== Proteome of human CD4+ T cells after five days of iTreg versus Th0 polarization ==

Human blood CD4+ T cells were activated and cultured for five days under either Th0 conditions (activation without polarizing cytokines) or induced regulatory T cell (iTreg) conditions. iTregs are generated in vitro, classically with TGF-beta and IL-2, to acquire suppressive features resembling natural regulatory T cells. Whole-cell proteomes were compared between the two conditions.

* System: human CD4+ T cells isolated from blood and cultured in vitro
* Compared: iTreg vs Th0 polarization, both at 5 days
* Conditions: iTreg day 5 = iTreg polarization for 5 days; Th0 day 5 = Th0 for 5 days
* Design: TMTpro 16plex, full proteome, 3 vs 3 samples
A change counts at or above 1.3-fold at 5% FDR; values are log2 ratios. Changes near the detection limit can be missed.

Of 2007 proteins compared, 19 were higher and 10 lower in “iTreg day 5” than in “Th0 day 5”.

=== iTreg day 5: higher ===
* HLA-DRA – HLA class II histocompatibility antigen, DR alpha chain  +0.7, 2/2 agree
* LMNA – Prelamin-A/C  +0.7, 3/3 agree
* MX1 – Interferon-induced GTP-binding protein Mx1  +0.7, 3/3 agree
* VIM – Vimentin  +0.7, 3/3 agree
* HSPB1 – Heat shock protein beta-1  +0.7, 3/3 agree
* HLA-DRB1 – HLA class II histocompatibility antigen, DRB1 beta chain  +0.6, 2/2 agree
* CRIP1 – Cysteine-rich protein 1  +0.6, 3/3 agree
* ERH – Enhancer of rudimentary homolog  +0.6, 3/3 agree
* SLC1A4 – Neutral amino acid transporter A  +0.5, 3/3 agree
* CAPG – Macrophage-capping protein  +0.5, 3/3 agree
* JUNB – Transcription factor JunB  +0.5, 3/3 agree
* OCIAD2 – OCIA domain-containing protein 2  +0.5, 3/3 agree
* APOBEC3G – DNA dC->dU-editing enzyme APOBEC-3G  +0.5, 3/3 agree
* PLEC – Plectin  +0.4, 3/3 agree
* FLNB – Filamin-B  +0.4, 3/3 agree
* TNFAIP8 – Tumor necrosis factor alpha-induced protein 8  +0.4, 3/3 agree
* CDV3 – Protein CDV3 homolog  +0.4, 3/3 agree
* EIF2AK2 – Interferon-induced, double-stranded RNA-activated protein kinase  +0.4, 3/3 agree
* CD2 – T-cell surface antigen CD2  +0.4, 3/3 agree

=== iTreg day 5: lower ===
* GIMAP4 – GTPase IMAP family member 4  -0.6, 3/3 agree
* CNPY2 – Protein canopy homolog 2  -0.5, 3/3 agree
* OSTF1 – Osteoclast-stimulating factor 1  -0.5, 3/3 agree
* IL16 – Pro-interleukin-16  -0.5, 3/3 agree
* FSCN1 – Fascin  -0.4, 3/3 agree
* ARHGAP25 – Rho GTPase-activating protein 25  -0.4, 3/3 agree
* EVL – Ena/VASP-like protein  -0.4, 3/3 agree
* GMFG – Glia maturation factor gamma  -0.4, 3/3 agree
* ANXA1 – Annexin A1  -0.4, 3/3 agree
* MOB3A – MOB kinase activator 3A  -0.4, 3/3 agree

Both chains of the class II molecule HLA-DR (HLA-DRA, HLA-DRB1) are higher in iTreg cultures, as are the interferon-induced proteins MX1, EIF2AK2 and APOBEC3G. Lower in iTregs are GIMAP4, pro-interleukin-16 and annexin A1. All differences are modest, under two-fold.